Asb9 (Uncharacterized protein), Rattus norvegicus

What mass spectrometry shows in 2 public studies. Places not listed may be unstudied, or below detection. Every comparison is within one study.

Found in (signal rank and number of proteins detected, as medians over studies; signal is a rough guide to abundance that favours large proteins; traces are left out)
- spermatids; no. 2000 of 4200 (1 study)
- spermatocytes; no. 2500 of 4300 (1 study)
- testis; no. 2900 of 5600 (1 study)